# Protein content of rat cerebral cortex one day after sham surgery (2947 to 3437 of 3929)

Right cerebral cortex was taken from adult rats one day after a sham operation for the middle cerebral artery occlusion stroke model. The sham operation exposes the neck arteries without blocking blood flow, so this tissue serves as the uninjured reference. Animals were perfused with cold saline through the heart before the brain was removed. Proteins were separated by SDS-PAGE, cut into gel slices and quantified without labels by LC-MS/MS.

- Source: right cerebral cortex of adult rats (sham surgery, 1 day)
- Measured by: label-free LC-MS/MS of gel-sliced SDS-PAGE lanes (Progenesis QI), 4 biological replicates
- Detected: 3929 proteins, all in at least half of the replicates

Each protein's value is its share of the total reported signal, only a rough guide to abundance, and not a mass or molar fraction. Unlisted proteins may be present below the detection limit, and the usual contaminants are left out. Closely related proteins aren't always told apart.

CD44 antigen (Cd44): 29 ppm; Protein phosphatase 1 regulatory subunit (Ppp1r12a): 29 ppm; YTH domain-containing family protein (Ythdf3): 29 ppm; 7-methylguanosine phosphate-specific 5'-nucleotidase (Nt5c3b): 29 ppm; Urea transporter 1 (Slc14a1): 29 ppm; Transmembrane protein 106B (Tmem106b): 29 ppm; Extended synaptotagmin-1 (Esyt1): 29 ppm; Plastin 1 (Pls1): 29 ppm; Nucleobindin-1 (Nucb1): 29 ppm; SLIT-ROBO Rho GTPase activating protein 2 (Srgap2): 28 ppm; A0A096MK76: 28 ppm; Structural maintenance of chromosomes flexible hinge domain containing 1 (Smchd1): 28 ppm; Protein phosphatase 1 regulatory subunit 14B (Ppp1r14b): 28 ppm; ADP-sugar pyrophosphatase (Nudt5): 28 ppm; Nesprin-1 (Syne1): 28 ppm; Syntaxin binding protein 5L (Stxbp5l): 28 ppm.
E3 ubiquitin-protein ligase (Hectd1): 28 ppm; Tetratricopeptide repeat, ankyrin repeat and coiled-coil containing 2 (Tanc2): 28 ppm; D3ZN37: 28 ppm; DNA-directed RNA polymerase II subunit E (Polr2e): 28 ppm; La ribonucleoprotein 1, translational regulator (Larp1): 28 ppm; LBH domain containing 2 (Lbhd2): 28 ppm; Enoyl-CoA delta isomerase 2 (Eci3): 28 ppm; NEDD8-activating enzyme E1 regulatory subunit (Nae1): 28 ppm; Amyloid beta precursor like protein 1 (Aplp1): 28 ppm; Fam91a1 protein (Fam91a1): 28 ppm; D3ZYU4: 28 ppm; Protein flightless-1 homolog (Flii): 28 ppm; Sidekick cell adhesion molecule 2 (Sdk2): 28 ppm; Neurofibromin 1 (Nf1): 28 ppm; Leucine carboxyl methyltransferase 1 (Lcmt1): 28 ppm; VPS35 endosomal protein-sorting factor-like (Vps35l): 28 ppm.
SEC23-interacting protein (Sec23ip): 28 ppm; AVL9 cell migration associated (Avl9): 28 ppm; Superkiller complex protein 8 (Skic8): 28 ppm; Eukaryotic translation initiation factor 3 subunit E (Eif3el1): 28 ppm; Nucleoredoxin (Nxn): 28 ppm; D3ZLU0: 28 ppm; Transportin 3 (Tnpo3): 28 ppm; APC regulator of WNT signaling pathway (Apc): 28 ppm; Epsin-3 (Epn3): 28 ppm; 3-phosphoinositide-dependent protein kinase 1 (Pdpk1): 28 ppm; Calcium-independent mitochondrial carrier protein SCaMC-3L (Slc25a41): 27 ppm; Elongation factor G, mitochondrial (Gfm1): 27 ppm; Histidine--tRNA ligase, cytoplasmic (Hars1): 27 ppm; Metastasis-associated gene family, member 2 (Mta2): 27 ppm; Complement C1q subcomponent subunit B (C1qb): 27 ppm; Abraxas 2, BRISC complex subunit (Abraxas2): 27 ppm.
Fragile X messenger ribonucleoprotein 1 (Fmr1): 27 ppm; Katanin p80 WD40 repeat-containing subunit B1 (Katnb1): 27 ppm; Vesicle transport through interaction with t-SNAREs homolog 1B (Vti1b): 27 ppm; Polyadenylate-binding protein 2 (Pabpn1): 27 ppm; Protein disulfide-isomerase TMX3 (Tmx3): 27 ppm; E3 ubiquitin-protein ligase HECTD3 (Hectd3): 27 ppm; La-related protein 7 (Larp7): 27 ppm; Asc-type amino acid transporter 1 (Slc7a10): 27 ppm; Ubiquitin-conjugating enzyme E2, J1 (Ube2j1): 27 ppm; Endoplasmic reticulum metallopeptidase 1 (Ermp1): 27 ppm; Ubiquitin carboxyl-terminal hydrolase (Usp4): 27 ppm; B2RYL8: 27 ppm; PRKCA-binding protein (Pick1): 27 ppm; A0A096MJD3: 27 ppm; Serine/threonine-protein kinase MRCK alpha (Cdc42bpa): 27 ppm; Neuronal calcium channel alpha 1E subunit (Q9WTU8): 27 ppm.
Splicing factor 3A subunit 2 (Sf3a2): 27 ppm; Adaptin ear-binding coat-associated protein 2 (Necap2): 27 ppm; NBAS subunit of NRZ tethering complex (Nbas): 27 ppm; Carbonyl reductase [NADPH] 1 (Cbr1): 27 ppm; Hsp70-binding protein 1 (Hspbp1): 27 ppm; Ribokinase (Rbks): 27 ppm; Large ribosomal subunit protein eL30 (Rpl30l1): 27 ppm; Protein VAC14 homolog (Vac14): 27 ppm; Calpastatin (Cast): 26 ppm; Autophagy related 2B (Atg2b): 26 ppm; Switching B-cell complex subunit SWAP70 (Swap70): 26 ppm; F1M065: 26 ppm; Ral GTPase activating protein non-catalytic subunit beta (Ralgapb): 26 ppm; Agpat3 protein (Agpat3): 26 ppm; Shisa family member 7 (Shisa7): 26 ppm; D3ZWW5: 26 ppm.
Ras-related protein Rap-2 (Rap2c): 26 ppm; Phosphoinositide 3-kinase regulatory subunit 4 (Pik3r4): 26 ppm; Calponin-1 (Cnn1): 26 ppm; Translation initiation factor eIF2B subunit beta (Eif2b2): 26 ppm; SCY1-like protein 2 (Scyl2): 26 ppm; NPC intracellular cholesterol transporter 1 (Npc1): 26 ppm; Integrin beta (Itgb2): 26 ppm; BOS complex subunit NCLN (Ncln): 26 ppm; Sprouty-related, EVH1 domain-containing protein 2 (Spred2): 26 ppm; A0A096MJB3: 26 ppm; Coronin (Coro2b): 26 ppm; ubiquitinyl hydrolase 1 (Usp11): 26 ppm; Ataxin 2 (Atxn2): 26 ppm; Trafficking protein particle complex subunit 11 (Trappc11): 26 ppm; B2GV62: 26 ppm; von Willebrand factor (Vwf): 26 ppm.
B2RZ57: 26 ppm; ATP-dependent translocase ABCB1 (Abcb1): 26 ppm; Serine/threonine-protein phosphatase CPPED1 (Cpped1): 25 ppm; Tripartite motif-containing protein 46 (Trim46): 25 ppm; Sodium/potassium-transporting ATPase subunit alpha-4 (Atp1a4): 25 ppm; B2RYP8: 25 ppm; Transcription elongation factor A like 5 (Tceal5): 25 ppm; Semaphorin-4A (Sema4a): 25 ppm; BolA-like protein 1 (Bola1): 25 ppm; Lanosterol 14-alpha demethylase (Cyp51a1): 25 ppm; Myosin light chain kinase, smooth muscle (Mylk): 25 ppm; Estradiol 17-beta-dehydrogenase 11 (Hsd17b11): 25 ppm; E3 UFM1-protein ligase 1 (Ufl1): 25 ppm; Apical junction component 1 homolog (Ajm1): 25 ppm; Transferrin receptor protein 1 (Tfrc): 25 ppm; TIAM Rac1 associated GEF 2 (Tiam2): 25 ppm.
RNA binding motif protein 4 (Rbm14): 25 ppm; Nidogen-2 (Nid2): 25 ppm; Golgin B1 (Golgb1): 25 ppm; Serine/threonine-protein phosphatase 2A 55 kDa regulatory subunit B delta isoform (Ppp2r2d): 25 ppm; PDZ and LIM domain protein 1 (Pdlim1): 25 ppm; Lysosome-associated membrane glycoprotein 2 (Lamp2): 25 ppm; Choline/ethanolamine kinase (Chkb): 25 ppm; Phosphodiesterase (Pde4b): 25 ppm; SH3 domain-containing kinase-binding protein 1 (Sh3kbp1): 25 ppm; Zinc finger ZZ-type and EF-hand domain containing 1 (Zzef1): 25 ppm; A0A0G2K477: 25 ppm; Receptor expression-enhancing protein 6 (Reep6): 25 ppm; A0A0G2K2X3: 25 ppm; Branched-chain-amino-acid aminotransferase, mitochondrial (Bcat2): 25 ppm; Cytosolic Fe-S cluster assembly factor NUBP1 (Nubp1): 25 ppm; ATP synthase mitochondrial F1 complex assembly factor 2 (Atpaf2): 25 ppm.
Cytoplasmic protein (Nck2): 25 ppm; Synaptosomal-associated protein (Snap23): 25 ppm; A0A0G2K9P4: 25 ppm; Sodium/hydrogen exchanger 1 (Slc9a1/Slc9a2): 25 ppm; Regulatory associated protein of MTOR, complex 1 (Rptor): 25 ppm; Endoplasmic reticulum transmembrane helix translocase (Atp13a1): 25 ppm; Heme-binding protein 2 (Hebp2): 25 ppm; Fibrinogen beta chain (Fgb): 25 ppm; Calcium/calmodulin-dependent protein kinase type 1 (Camk1): 25 ppm; Kinase non-catalytic C-lobe domain-containing protein 1 (Kndc1): 25 ppm; Histone H2A type 1-F (Q64598): 25 ppm; Q5RK25: 24 ppm; Protein C-mannosyl-transferase DPY19L1 (Dpy19l1): 24 ppm; Dehydrogenase/reductase SDR family member 7B (Dhrs7b): 24 ppm; Polypyrimidine tract-binding protein 1 (Ptbp1): 24 ppm; Protein FAM81A (Fam81a): 24 ppm.
Glycogen synthase kinase-3 alpha (Gsk3a): 24 ppm; Ras-related protein Rab-27B (Rab27b): 24 ppm; Bridge-like lipid transfer protein family member 3B (Bltp3b): 24 ppm; Volume-regulated anion channel subunit LRRC8A (Lrrc8a): 24 ppm; Membrane associated guanylate kinase, WW and PDZ domain containing 1 (Magi1): 24 ppm; Nardilysin (Nrdc): 24 ppm; Eif4g2 protein (Eif4g2): 24 ppm; Teneurin-3 (Tenm3): 24 ppm; Vascular cell adhesion protein 1 (Vcam1): 24 ppm; 11-beta-hydroxysteroid dehydrogenase 1 (Hsd11b1): 24 ppm; Rab3 GTPase-activating protein catalytic subunit (Rab3gap1): 24 ppm; SWI/SNF related, matrix associated, actin dependent regulator of chromatin, subfamily a, member 2 (Smarca2): 24 ppm; A0A096MIZ1: 24 ppm; Sodium-dependent phosphate transporter 2 (Slc20a2): 24 ppm; (3R)-3-hydroxyacyl-CoA dehydrogenase (Hsd17b8): 24 ppm; Mitochondrial ribosomal protein S11 (Mrps11): 24 ppm.
Glutaredoxin-2, mitochondrial (Glrx2): 24 ppm; Glutamate receptor (Gria2): 24 ppm; COMM domain-containing protein 5 (Commd5): 24 ppm; Iron-sulfur cluster assembly 1 homolog, mitochondrial (Isca1): 24 ppm; Calcium/calmodulin-dependent protein kinase type 1B (Pnck): 24 ppm; Carboxypeptidase (Ppgb): 24 ppm; Ester hydrolase C11orf54 homolog (Q5U2Q3): 24 ppm; Epidermal growth factor receptor kinase substrate 8 (Eps8): 24 ppm; Lysosomal-trafficking regulator (Lyst): 24 ppm; Lectin, mannose-binding, 1 (Lman1): 24 ppm; Protein arginine methyltransferase 8 (Prmt8): 24 ppm; Phosphorylase b kinase regulatory subunit (Phkb): 24 ppm; Golgi resident protein GCP60 (Acbd3): 24 ppm; Tubulointerstitial nephritis antigen-like (Tinagl1): 24 ppm; Ras GTPase-activating protein-binding protein 1 (G3bp1): 24 ppm; Ubiquitin carboxyl-terminal hydrolase (Mindy2): 23 ppm.
MAGUK p55 subfamily member 3 (Mpp3): 23 ppm; Engulfment and cell motility 2 (Elmo2): 23 ppm; Myosin light chain 6B like 1 (Myl6bl1): 23 ppm; mRNA cap guanine-N(7) methyltransferase (Rnmt): 23 ppm; FMR1 autosomal homolog 1 (Fxr1): 23 ppm; Tyrosine-protein kinase CSK (Csk): 23 ppm; Chromodomain-helicase-DNA-binding protein 4 (Chd4): 23 ppm; Large ribosomal subunit protein P2 (Rplp2): 23 ppm; Family with sequence similarity 126, member B (Hycc2): 23 ppm; small monomeric GTPase (Rab39a): 23 ppm; Mitochondrial ribosomal protein L27 (Mrpl27): 23 ppm; Protein phosphatase 1F (Ppm1f): 23 ppm; Phosphofurin acidic cluster sorting protein 2 (Pacs2): 23 ppm; Pleckstrin (Plek): 23 ppm; Endonuclease domain containing 1 (Endod1): 23 ppm; Nicotinamide phosphoribosyltransferase (Nampt): 23 ppm.
Alkyldihydroxyacetonephosphate synthase, peroxisomal (Agps): 23 ppm; PAT complex subunit CCDC47 (Ccdc47): 23 ppm; Acyl-coenzyme A thioesterase 2, mitochondrial (Acot2): 23 ppm; A0A0G2K2I2: 23 ppm; NEDD8 ultimate buster 1 (Nub1): 23 ppm; non-specific serine/threonine protein kinase (Tp53rkb): 23 ppm; Stratifin (Sfn): 23 ppm; SWI/SNF related, matrix associated, actin dependent regulator of chromatin, subfamily a, member 1 (Smarca1): 23 ppm; TNF alpha induced protein 8 like 3 (Tnfaip8l3): 23 ppm; ATP-binding cassette sub-family F member 1 (Abcf1): 23 ppm; Casein kinase I isoform delta (Csnk1d): 23 ppm; Protein S100-A9 (S100a9): 23 ppm; Histone lysine acetyltransferase CREBBP (Crebbp): 23 ppm; DENN domain containing 4B (Dennd4b): 23 ppm; Acyl-CoA synthetase family member 3 (Acsf3): 23 ppm; Small ribosomal subunit protein mS29 (Dap3): 23 ppm.
Cyclin-dependent kinase-like 5 (Cdkl5): 23 ppm; A0A0G2JU71: 23 ppm; E3 ubiquitin-protein ligase (Trip12): 23 ppm; Regulating synaptic membrane exocytosis 2 (Rims2): 23 ppm; Threonine--tRNA ligase, mitochondrial (Tars2): 22 ppm; histone deacetylase (Hdac2): 22 ppm; Immunoglobulin superfamily containing leucine-rich repeat protein 2 (Islr2): 22 ppm; Stromal interaction molecule 2 (Stim2): 22 ppm; Transmembrane and ubiquitin-like domain-containing protein 1 (Tmub1): 22 ppm; Ribosomal protein S6 kinase (Rps6ka1): 22 ppm; Replication timing regulatory factor 1 (Rif1): 22 ppm; NudC domain-containing protein 3 (Nudcd3): 22 ppm; Zinc finger RNA-binding protein (Zfr): 22 ppm; RNA helicase (Ddx19b): 22 ppm; UDP-N-acetylglucosamine pyrophosphorylase 1 (Uap1): 22 ppm; V-type proton ATPase subunit S1 (Atp6ap1): 22 ppm.
Ras and Rab interactor 1 (Rin1): 22 ppm; Eukaryotic elongation factor, selenocysteine-tRNA-specific (Eefsec): 22 ppm; Armadillo repeat-containing protein 8 (Armc8): 22 ppm; Proteasome assembly chaperone 3 (Psmg3): 22 ppm; Rho GTPase activating protein 23 (Arhgap23): 22 ppm; N-alpha-acetyltransferase 20 (Naa20): 22 ppm; Tyrosine-protein phosphatase non-receptor type (Ptpn6): 22 ppm; BRISC and BRCA1-A complex member 2 (Babam2): 22 ppm; Lys-63-specific deubiquitinase BRCC36 (Brcc3): 22 ppm; Protein EFR3 homolog A (Efr3a): 22 ppm; Nicastrin (Ncstn): 22 ppm; PTPRF interacting protein alpha 1 (Ppfia1): 22 ppm; Ubiquitin-associated protein 2 (Ubap2): 22 ppm; von Willebrand factor A domain-containing protein 1 (Vwa1): 22 ppm; A-kinase anchoring protein 10 (Akap10): 22 ppm; Gamma-aminobutyric acid receptor subunit alpha-3 (Gabra3): 22 ppm.
Guanine nucleotide-binding protein G(olf) subunit alpha (Gnal): 22 ppm; SOS Ras/Rac guanine nucleotide exchange factor 1 (Sos1): 22 ppm; Leucine zipper putative tumor suppressor 3 (Lzts3): 22 ppm; Aquaporin-1 (Aqp1): 22 ppm; Contactin-3 (Cntn3): 22 ppm; UBX domain-containing protein 4 (Ubxn4): 21 ppm; Integrin subunit alpha 6 (Itga6): 21 ppm; Arf-GAP with Rho-GAP domain, ANK repeat and PH domain-containing protein 1 (Arap1): 21 ppm; Bicaudal D homolog 2 (Drosophila) (Bicd2): 21 ppm; Ring finger protein 214 (Rnf214): 21 ppm; Histidine-rich glycoprotein (Hrg): 21 ppm; F16A2_RAT: 21 ppm; A0A0G2K3N1: 21 ppm; Caspase-3 (Casp3): 21 ppm; Neuron navigator 1 (Nav1): 21 ppm; Importin subunit alpha (Kpna4): 21 ppm.
WASH complex subunit 1 (Washc1): 21 ppm; Nuclear receptor interacting protein 3 (Nrip3): 21 ppm; Reticulocalbin-1 (Rcn1): 21 ppm; Large ribosomal subunit protein uL14m (Mrpl14): 21 ppm; Abl-interactor 2 (Abi2): 21 ppm; VPS8 subunit of CORVET complex (Vps8): 21 ppm; FACT complex subunit (Supt16h): 21 ppm; 7-dehydrocholesterol reductase (Dhcr7): 21 ppm; Anaphase promoting complex subunit 1 (Anapc1): 21 ppm; Insulin-degrading enzyme (Ide): 21 ppm; Protein kinase C and casein kinase substrate in neurons 3 (Pacsin3): 21 ppm; Disco-interacting protein 2 homolog A (Dip2a): 21 ppm; PRELI domain containing 3A (Prelid3a): 21 ppm; Microfibrillar-associated protein 1A (Mfap1a): 21 ppm; Nucleolysin TIAR (Tial1): 21 ppm; Actin related protein 3B (Actr3b): 21 ppm.
non-specific serine/threonine protein kinase (Mast3): 21 ppm; Cellular retinoic acid-binding protein 1 (Crabp1): 21 ppm; Insulin-like growth factor 2 (Igf2): 21 ppm; D3ZZU4: 21 ppm; NOVA alternative splicing regulator 2 (Nova2): 21 ppm; Alpha-1-macroglobulin (A1m): 21 ppm; Dystroglycan 1 (Dag1): 21 ppm; Elongator complex protein 3 (Elp3): 21 ppm; Alpha-N-acetylgalactosaminidase (Naga): 21 ppm; Nuclear pore glycoprotein p62 (Nup62): 21 ppm; Propionate--CoA ligase (Acss2): 21 ppm; mannosyl-glycoprotein endo-beta-N-acetylglucosaminidase (Engase): 21 ppm; D4A2C6: 21 ppm; Roundabout guidance receptor 2 (Robo2): 20 ppm; Q6AYB2: 20 ppm; A0A0G2K824: 20 ppm.
Epidermal growth factor receptor substrate 15 (Eps15): 20 ppm; D3ZYL4: 20 ppm; B5DFL3: 20 ppm; Glycine amidinotransferase (Gatm): 20 ppm; DnaJ (Hsp40) homolog, subfamily B, member 12 (Dnajb12): 20 ppm; Importin subunit alpha-5 (Kpna1): 20 ppm; Diacylglycerol kinase theta (Dgkq): 20 ppm; Plexin B2 (Plxnb2): 20 ppm; A0A0H2UI09: 20 ppm; Cytosolic carboxypeptidase 1 (Agtpbp1): 20 ppm; 1-phosphatidylinositol 4,5-bisphosphate phosphodiesterase (Plcb4): 20 ppm; Glutathione synthetase (Gss): 20 ppm; Q642A9: 20 ppm; Growth arrest-specific protein 7 (Gas7): 20 ppm; SEL1L adaptor subunit of SYVN1 ubiquitin ligase (Sel1l): 20 ppm; Protein kinase cAMP-dependent type I regulatory subunit beta (Prkar1b): 20 ppm.
KIF-binding protein (Kifbp): 20 ppm; NFX1-type zinc finger-containing protein 1 (Znfx1): 20 ppm; Potassium/sodium hyperpolarization-activated cyclic nucleotide-gated channel 2 (Hcn2): 20 ppm; Trinucleotide repeat containing adaptor 6B (Tnrc6b): 20 ppm; Mitochondrial ribosomal protein S30 (Mrps30): 20 ppm; TBC1 domain family member 9B (Tbc1d9b): 20 ppm; Q5XIM0: 20 ppm; Ubiquitin-protein ligase E3C (Ube3c): 20 ppm; Beta-galactosidase (Glb1): 20 ppm; Ras-related protein Rab-15 (Rab15): 20 ppm; START domain-containing protein 10 (Stard10): 20 ppm; Transmembrane protein 132A (Tmem132a): 20 ppm; Nestin (Nes): 20 ppm; Polysaccharide biosynthesis domain containing 1 (Pbdc1): 20 ppm; D3ZBZ9: 20 ppm; Vasodilator-stimulated phosphoprotein (Vasp): 20 ppm.
Ubiquitin-ribosomal protein eS31 fusion protein (Rps27a-ps28): 20 ppm; DENN domain-containing protein 5A (Dennd5a): 19 ppm; Numb-like protein (Numbl): 19 ppm; Ubiquitin carboxyl-terminal hydrolase 47 (Usp47): 19 ppm; Leucine-rich repeat-containing protein 4B (Lrrc4b): 19 ppm; Exportin-5 (Xpo5): 19 ppm; Membrane-associated phosphatidylinositol transfer protein 3 (Pitpnm3): 19 ppm; THUMP domain-containing protein 1 (Thumpd1): 19 ppm; Choline transporter-like protein (Slc44a1): 19 ppm; D4A0H5: 19 ppm; PC4 and SFRS1-interacting protein (Psip1): 19 ppm; Rabenosyn, RAB effector (Rbsn): 19 ppm; D3ZJ08: 19 ppm; Intersectin 2 (Itsn2): 19 ppm; Calcium-transporting ATPase (Atp2c1): 19 ppm; HECT and RLD domain containing E3 ubiquitin protein ligase family member 1 (Herc1): 19 ppm.
DnaJ homolog subfamily C member 16 (Dnajc16): 19 ppm; Ribonucleoside-diphosphate reductase (Rrm1): 19 ppm; UBX domain protein 6 (Ubxn6): 19 ppm; Dihydrolipoamide acetyltransferase component of pyruvate dehydrogenase complex (Dbt): 19 ppm; Arsb protein (Arsb): 19 ppm; A0A0G2K5H2: 19 ppm; Lysophosphatidylcholine acyltransferase 4 (Lpcat4): 19 ppm; Pancreatic progenitor cell differentiation and proliferation factor (Ppdpf): 19 ppm; Deoxyuridine 5'-triphosphate nucleotidohydrolase (Dut): 19 ppm; Iron-sulfur cluster co-chaperone protein HscB (Hscb): 19 ppm; Carbonyl reductase (NADPH) (Cbr1l1): 19 ppm; Amyloid-beta A4 precursor protein-binding family A member 2 (Apba2): 19 ppm; Protocadherin 7, isoform CRA_b (Pcdh7): 19 ppm; Nuclear cap-binding protein subunit 1 (Ncbp1): 19 ppm; Peptidyl-prolyl cis-trans isomerase FKBP8 (Fkbp8): 19 ppm; Cysteine desulfurase (Nfs1): 19 ppm.
A0A0G2K6L9: 19 ppm; Pre-mRNA-processing factor 19 (Prpf19): 19 ppm; Proton-coupled zinc antiporter SLC30A1 (Slc30a1): 19 ppm; Torsin-1A-interacting protein 1 (Tor1aip1): 19 ppm; receptor protein-tyrosine kinase (Ephb2): 19 ppm; RNA-binding protein Luc7-like (Luc7l2): 19 ppm; Q5U2T9: 19 ppm; Alsin (Als2): 19 ppm; N-acetyltransferase 8 (GCN5-related) family member 4 (Nat8f4): 18 ppm; A0A0A0MXZ3: 18 ppm; G3V661: 18 ppm; Nuclear receptor-binding protein (Nrbp1): 18 ppm; non-specific serine/threonine protein kinase (Rps6ka5): 18 ppm; A0A0G2K2V3: 18 ppm; Dedicator of cytokinesis 2 (Dock2): 18 ppm; NADPH:adrenodoxin oxidoreductase, mitochondrial (Fdxr): 18 ppm.
Vesicle transport protein SEC20 (Bnip1): 18 ppm; Proteasome inhibitor PI31 subunit (Psmf1): 18 ppm; A0A0G2K093: 18 ppm; Pleckstrin homology domain containing A5 (Plekha5): 18 ppm; Nucleolar transcription factor 1 (Ubtf): 18 ppm; C2 domain-containing protein 5 (C2cd5): 18 ppm; T-kininogen 1 (Map1): 18 ppm; ADAM metallopeptidase domain 11 (Adam11): 18 ppm; Sterile alpha motif domain containing 9 (Samd9): 18 ppm; A0A0G2K858: 18 ppm; E3 ubiquitin-protein ligase (Ubr2): 18 ppm; Tyrosine-protein phosphatase non-receptor type 1 (Ptpn1): 18 ppm; NUP53_RAT: 18 ppm; 5'-deoxynucleotidase HDDC2 (Hddc2): 18 ppm; Cytosolic purine 5'-nucleotidase (Nt5c2): 18 ppm; V-type proton ATPase subunit a (Tcirg1): 18 ppm.
Septin 9 (Septin9): 18 ppm; Uridine phosphorylase (Upp1): 18 ppm; Carboxypeptidase Q (Cpq): 18 ppm; Multiple epidermal growth factor-like domains protein 8 (Megf8): 18 ppm; TBRG4_RAT: 18 ppm; Nucleoporin 205 (Nup205): 18 ppm; A0A0G2K3E7: 18 ppm; Pleckstrin homology domain containing O2 (Plekho2): 18 ppm; Fibrillarin-like 1 (Fbll1): 18 ppm; MAM domain-containing glycosylphosphatidylinositol anchor protein 2 (Mdga2): 18 ppm; IQ motif containing GTPase activating protein 2 (Iqgap2): 18 ppm; Tyrosine-protein kinase HCK (Hck): 18 ppm; ATP-dependent RNA helicase SUPV3L1, mitochondrial (Supv3l1): 18 ppm; Triokinase/FMN cyclase (Tkfc): 18 ppm; Complement component receptor 1-like protein (Cr1l): 17 ppm; Small ribosomal subunit protein mS40 (Mrps18b): 17 ppm.
M0RDR2: 17 ppm; Translin (Tsn): 17 ppm; Large ribosomal subunit protein mL37 (Mrpl37): 17 ppm; Plexin-A2 (Plxna2): 17 ppm; A0A0U1RRS9: 17 ppm; Bridging integrator 2 (Bin2): 17 ppm; Multiple PDZ domain protein (Mpdz): 17 ppm; EH domain binding protein 1 (Ehbp1): 17 ppm; Extracellular leucine-rich repeat and fibronectin type III domain containing 2 (Elfn2): 17 ppm; Protein Shroom2 (Shroom2): 17 ppm; HBS1-like protein (Hbs1l): 17 ppm; Large ribosomal subunit protein uL23m (Mrpl23): 17 ppm; CUB and Sushi multiple domains 1 (Csmd1): 17 ppm; PDZ and LIM domain protein 5 (Pdlim5): 17 ppm; Atlastin GTPase 2 (Atl2): 17 ppm; Alanyl-tRNA editing protein Aarsd1 (Aarsd1): 17 ppm.
Serine protease HTRA1 (Htra1): 17 ppm; Myb-binding protein 1A (Mybbp1a): 17 ppm; Actn3 protein (Actn3): 17 ppm; Shootin-1 (Shtn1): 17 ppm; D3ZZW1: 17 ppm; Serine and arginine repetitive matrix 1 (Srrm1): 17 ppm; DAB2 interacting protein (Dab2ip): 17 ppm; Leukocyte elastase inhibitor A (Serpinb1a): 17 ppm; MTSS I-BAR domain containing 2 (Mtss2): 17 ppm; WD repeat domain 11 (Wdr11): 17 ppm; RB1-inducible coiled-coil protein 1 (Rb1cc1): 17 ppm; Protein DPCD (Dpcd): 17 ppm; Constitutive coactivator of peroxisome proliferator-activated receptor gamma (Fam120b): 17 ppm; Endoplasmic reticulum junction formation protein lunapark (Lnpk): 17 ppm; Ephrin type-A receptor 6 (Epha6): 17 ppm; Samd9l protein (Samd9l): 17 ppm.
SMCR8-C9orf72 complex subunit (Smcr8): 17 ppm; Family with sequence similarity 171, member A2 (Fam171a2): 17 ppm; 1-phosphatidylinositol 3-phosphate 5-kinase (Pikfyve): 17 ppm; A0A0G2K902: 17 ppm; Centrosomal protein 350 (Cep350): 17 ppm; Nuclear receptor-binding protein 2 (Nrbp2): 17 ppm; Small COPII coat GTPase SAR1B (Sar1b): 17 ppm; Q99ND8: 17 ppm; Neuronal migration protein doublecortin (Dcx): 17 ppm; Focadhesin (Focad): 17 ppm; G3V7H4: 17 ppm; Transcription elongation factor SPT6 (Supt6h): 16 ppm; DmX-like protein 1 (Dmxl1): 16 ppm; Pyridine nucleotide-disulfide oxidoreductase domain-containing protein 2 (Pyroxd2): 16 ppm; Potassium voltage-gated channel subfamily C member 3 (Kcnc3): 16 ppm; SWI/SNF related, matrix associated, actin dependent regulator of chromatin, subfamily d, member 1 (Smarcd1): 16 ppm.
Deoxynucleoside triphosphate triphosphohydrolase SAMHD1 (Samhd1): 16 ppm; M0RDY2: 16 ppm; Phosphoglucomutase 2 (Pgm2): 16 ppm; Mediator of RNA polymerase II transcription subunit 30 (Med30): 16 ppm; A0A0G2JTK4: 16 ppm; Ubiquitin carboxyl-terminal hydrolase 10 (Usp10): 16 ppm; NPC intracellular cholesterol transporter 2 (Npc2): 16 ppm; Ubiquinone biosynthesis monooxygenase COQ6, mitochondrial (Coq6): 16 ppm; Proto-oncogene tyrosine-protein kinase Src (Src/Lyn): 16 ppm; Poly [ADP-ribose] polymerase (Parp14): 16 ppm; Rab11 family-interacting protein 2 (Rab11fip2): 16 ppm; F-box protein 44 (Fbxo44): 16 ppm; Kinesin-like protein KIF11 (Kif11): 16 ppm; N-acetylgalactosamine kinase (Galk2): 16 ppm; Hamartin (Tsc1): 16 ppm; Long-chain-fatty-acid--CoA ligase 4 (Acsl4): 16 ppm.
M0R9Y7: 16 ppm; Protein strawberry notch homolog 1 (Sbno1): 16 ppm; Microtubule-associated serine/threonine-protein kinase 1 (Mast1): 16 ppm; Thiopurine S-methyltransferase (Tpmt): 16 ppm; C-type mannose receptor 2 (Mrc2): 16 ppm; Small ribosomal subunit protein uS4 (LOC120097492): 16 ppm; Heat shock protein family A (Hsp70) member 12B (Hspa12b): 16 ppm; Serine/threonine-protein kinase SIK3 (Sik3): 16 ppm; peptidylprolyl isomerase (Fkbp15): 16 ppm; Bridge-like lipid transfer protein family member 3A (Bltp3a): 16 ppm; A0A0G2K101: 16 ppm; OXA1L, mitochondrial inner membrane protein (Oxa1l): 16 ppm; Cyclin-dependent kinase inhibitor 1B (Cdkn1b): 16 ppm; Paralemmin 3 (Palm3): 16 ppm; Trafficking protein particle complex subunit 9 (Trappc9): 16 ppm; Tubulin--tyrosine ligase (Ttl): 16 ppm.
Hexokinase-3 (Hk3): 16 ppm; NEDD8-activating enzyme E1 catalytic subunit (Uba3): 16 ppm; ATP-dependent RNA helicase DHX30 (Dhx30): 16 ppm; Rabgef1 protein (Rabgef1): 16 ppm; Family with sequence similarity 120 member C (Fam120c): 15 ppm; Phenazine biosynthesis-like domain-containing protein (Pbld): 15 ppm; Leucine rich repeat containing 40 (Lrrc40): 15 ppm; A0A096MJC5: 15 ppm; U2 snRNP-associated SURP domain containing (U2surp): 15 ppm; Supervillin (Svil): 15 ppm; GPI inositol-deacylase (Pgap1): 15 ppm.